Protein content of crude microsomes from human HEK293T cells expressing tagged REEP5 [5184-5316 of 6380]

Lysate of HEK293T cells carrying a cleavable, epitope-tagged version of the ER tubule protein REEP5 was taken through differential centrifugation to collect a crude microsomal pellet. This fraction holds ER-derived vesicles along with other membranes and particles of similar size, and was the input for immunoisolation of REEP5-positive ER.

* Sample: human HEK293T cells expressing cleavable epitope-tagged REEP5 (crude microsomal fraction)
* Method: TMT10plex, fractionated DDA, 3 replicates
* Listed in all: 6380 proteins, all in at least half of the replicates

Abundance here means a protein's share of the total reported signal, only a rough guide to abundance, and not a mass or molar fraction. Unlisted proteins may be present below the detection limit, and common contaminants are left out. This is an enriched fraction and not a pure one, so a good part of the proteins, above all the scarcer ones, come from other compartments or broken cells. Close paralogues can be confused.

E3 ubiquitin-protein ligase SMURF1 (SMURF1): 5.8 ppm; Snurportin-1 (SNUPN): 5.8 ppm; Charged multivesicular body protein 1a (CHMP1A): 5.8 ppm; NADH dehydrogenase [ubiquinone] 1 alpha subcomplex assembly factor 4 (NDUFAF4): 5.8 ppm; Diphosphomevalonate decarboxylase (MVD): 5.8 ppm; Molybdopterin synthase catalytic subunit (MOCS2): 5.7 ppm; ARF GTPase-activating protein GIT1 (GIT1): 5.7 ppm; HAUS augmin-like complex subunit 1 (HAUS1): 5.7 ppm; Protein AF-9 (MLLT3): 5.7 ppm; Tyrosine-protein kinase ABL1 (ABL1): 5.7 ppm; TRAF3-interacting protein 1 (TRAF3IP1): 5.7 ppm; Phosphatidylinositol-3,5-bisphosphate 3-phosphatase MTMR2 (MTMR2): 5.7 ppm.
Syntabulin (SYBU): 5.7 ppm; Zinc finger protein 624 (ZNF624): 5.7 ppm; TAF5-like RNA polymerase II p300/CBP-associated factor-associated factor 65 kDa subunit 5L (TAF5L): 5.7 ppm; Probable arginine--tRNA ligase, mitochondrial (RARS2): 5.7 ppm; DnaJ homolog subfamily C member 30, mitochondrial (DNAJC30): 5.7 ppm; 2,4-dienoyl-CoA reductase [(3E)-enoyl-CoA-producing], mitochondrial (DECR1): 5.7 ppm; N-acetylglucosamine-1-phosphotransferase subunits alpha/beta (GNPTAB): 5.7 ppm; Calsyntenin-3 (CLSTN3): 5.6 ppm; Armadillo repeat-containing protein 10 (ARMC10): 5.6 ppm; Methionyl-tRNA formyltransferase, mitochondrial (MTFMT): 5.6 ppm; Protein arginine methyltransferase NDUFAF7, mitochondrial (NDUFAF7): 5.6 ppm; Lipase maturation factor 2 (LMF2): 5.6 ppm.
CCR4-NOT transcription complex subunit 7 (CNOT7): 5.6 ppm; Cysteine desulfurase (NFS1): 5.6 ppm; Zinc-regulated GTPase metalloprotein activator 1F (ZNG1F): 5.6 ppm; SPARC (SPARC): 5.6 ppm; Mitogen-activated protein kinase kinase kinase 6 (MAP3K6): 5.6 ppm; ADP-ribosylation factor-like protein 10 (ARL10): 5.6 ppm; TBC1 domain family member 9 (TBC1D9): 5.6 ppm; Centromere protein H (CENPH): 5.6 ppm; Putative coiled-coil domain-containing protein 144C (CCDC144CP): 5.6 ppm; DNA helicase B (HELB): 5.6 ppm; Apoptotic protease-activating factor 1 (APAF1): 5.6 ppm; Lysosomal phospholipase A and acyltransferase (PLA2G15): 5.6 ppm.
Thymosin beta-10 (TMSB10): 5.6 ppm; Glycoprotein endo-alpha-1,2-mannosidase (MANEA): 5.5 ppm; Ras-associated and pleckstrin homology domains-containing protein 1 (RAPH1): 5.5 ppm; Na(+)/H(+) exchange regulatory cofactor NHE-RF2 (NHERF2): 5.5 ppm; Centrosomal protein of 170 kDa protein B (CEP170B): 5.5 ppm; 2-(3-amino-3-carboxypropyl)histidine synthase subunit 2 (DPH2): 5.5 ppm; NFATC2-interacting protein (NFATC2IP): 5.5 ppm; CXXC-type zinc finger protein 1 (CXXC1): 5.5 ppm; Zinc finger protein 1 homolog (ZFP1): 5.5 ppm; Zinc finger CCHC domain-containing protein 14 (ZCCHC14): 5.5 ppm; Prostaglandin reductase 2 (PTGR2): 5.5 ppm; Zinc finger protein 37 homolog (ZFP37): 5.5 ppm.
Centrosomal protein kizuna (KIZ): 5.5 ppm; Telomerase protein component 1 (TEP1): 5.5 ppm; Ubiquitin recognition factor in ER-associated degradation protein 1 (UFD1): 5.5 ppm; Trichoplein keratin filament-binding protein (TCHP): 5.5 ppm; Lipoamide acyltransferase component of branched-chain alpha-keto acid dehydrogenase complex, mitochondrial (DBT): 5.4 ppm; Engulfment and cell motility protein 1 (ELMO1): 5.4 ppm; Ceramide synthase 6 (CERS6): 5.4 ppm; Regulator of G-protein signaling 10 (RGS10): 5.4 ppm; TCF3 fusion partner (TFPT): 5.4 ppm; Transcriptional activator GLI3 (GLI3): 5.4 ppm; Zinc finger and SCAN domain-containing protein 31 (ZSCAN31): 5.4 ppm; Nuclear prelamin A recognition factor (NARF): 5.4 ppm.
Neuroligin-1 (NLGN1): 5.4 ppm; Sickle tail protein homolog (KIAA1217): 5.4 ppm; Alpha-parvin (PARVA): 5.4 ppm; Zinc finger protein 112 (ZNF112): 5.4 ppm; Ashwin (C2orf49): 5.4 ppm; Acid ceramidase (ASAH1): 5.3 ppm; Coiled-coil domain-containing protein 25 (CCDC25): 5.3 ppm; PRKC apoptosis WT1 regulator protein (PAWR): 5.3 ppm; CUGBP Elav-like family member 1 (CELF1): 5.3 ppm; Protein canopy homolog 4 (CNPY4): 5.3 ppm; E3 ubiquitin-protein ligase RNF19A (RNF19A): 5.3 ppm; G2/M phase-specific E3 ubiquitin-protein ligase (G2E3): 5.3 ppm.
Bone morphogenetic protein receptor type-1A (BMPR1A): 5.3 ppm; Next to BRCA1 gene 1 protein (NBR1): 5.3 ppm; MSL complex subunit 3 (MSL3): 5.3 ppm; Tyrosine-protein phosphatase non-receptor type substrate 1 (SIRPA): 5.3 ppm; Serine/threonine-protein kinase N3 (PKN3): 5.3 ppm; RAD51-associated protein 1 (RAD51AP1): 5.3 ppm; Zinc finger and SCAN domain-containing protein 29 (ZSCAN29): 5.3 ppm; Kelch-like protein 21 (KLHL21): 5.3 ppm; Thioredoxin, mitochondrial (TXN2): 5.3 ppm; Myoneurin (MYNN): 5.3 ppm; Zinc finger protein 561 (ZNF561): 5.2 ppm; StAR-related lipid transfer protein 3 (STARD3): 5.2 ppm.
Regulator of microtubule dynamics protein 1 (RMDN1): 5.2 ppm; Kinesin-like protein KIF13B (KIF13B): 5.2 ppm; Cyclin-C (CCNC): 5.2 ppm; Integrin beta-1-binding protein 1 (ITGB1BP1): 5.2 ppm; Ethylmalonyl-CoA decarboxylase (ECHDC1): 5.2 ppm; Dual specificity mitogen-activated protein kinase kinase 6 (MAP2K6): 5.2 ppm; NADH dehydrogenase [ubiquinone] iron-sulfur protein 6, mitochondrial (NDUFS6): 5.2 ppm; 3-beta-hydroxysteroid-Delta(8),Delta(7)-isomerase (EBP): 5.2 ppm; Ubiquitin carboxyl-terminal hydrolase 28 (USP28): 5.2 ppm; Centrosomal protein of 152 kDa (CEP152): 5.2 ppm; Protein virilizer homolog (VIRMA): 5.2 ppm; Ankyrin-2 (ANK2): 5.2 ppm.
Guanylate cyclase soluble subunit beta-1 (GUCY1B1): 5.2 ppm; Myotubularin (MTM1): 5.1 ppm; Tropomodulin-2 (TMOD2): 5.1 ppm; E3 ubiquitin-protein ligase TRIM9 (TRIM9): 5.1 ppm; Activin receptor type-2B (ACVR2B): 5.1 ppm; GDP-fucose protein O-fucosyltransferase 3 (FUT10): 5.1 ppm; GTPase Era, mitochondrial (ERAL1): 5.1 ppm; ADP-ribosylation factor-like protein 6-interacting protein 4 (ARL6IP4): 5.1 ppm; Exopolyphosphatase PRUNE1 (PRUNE1): 5.1 ppm; Protein cramped-like (CRAMP1): 5.1 ppm; Arylsulfatase B (ARSB): 5.1 ppm; GTP-binding protein 10 (GTPBP10): 5.1 ppm.
5'-3' DNA helicase ZGRF1 (ZGRF1): 5.1 ppm; Sterile alpha motif domain-containing protein 1 (SAMD1): 5.1 ppm; Zinc finger and BTB domain-containing protein 5 (ZBTB5): 5.1 ppm; NAD-dependent protein deacylase sirtuin-6 (SIRT6): 5.1 ppm; Vesicle-trafficking protein SEC22a (SEC22A): 5.1 ppm; Protein PTHB1 (BBS9): 5.1 ppm; M-phase phosphoprotein 9 (MPHOSPH9): 5.1 ppm; CCR4-NOT transcription complex subunit 9 (CNOT9): 5.1 ppm; Beta-1,4-N-acetylgalactosaminyltransferase 3 (B4GALNT3): 5.1 ppm; DNA helicase MCM9 (MCM9): 5.1 ppm; Protocadherin gamma-A11 (PCDHGA11): 5.1 ppm; Pyridoxal phosphate homeostasis protein (PLPBP): 5.1 ppm.
Phospholipid-transporting ATPase ID (ATP8B2): 5.1 ppm; Zinc finger protein with KRAB and SCAN domains 1 (ZKSCAN1): 5.1 ppm; Exonuclease 1 (EXO1): 5.1 ppm; Mitochondrial mRNA pseudouridine synthase RPUSD3 (RPUSD3): 5.1 ppm; Zinc finger CCHC domain-containing protein 7 (ZCCHC7): 5.1 ppm; Large ribosomal subunit protein uL18m (MRPL18): 5 ppm; Transcription factor TFIIIB component B'' homolog (BDP1): 5 ppm; E3 SUMO-protein ligase ZNF451 (ZNF451): 5 ppm; Chromatin-remodeling ATPase INO80 (INO80): 5 ppm; Beta-1,4-galactosyltransferase 1 (B4GALT1): 5 ppm; Carnosine N-methyltransferase (CARNMT1): 5 ppm; F-box/WD repeat-containing protein 8 (FBXW8): 5 ppm.
Transmembrane protein 230 (TMEM230): 5 ppm.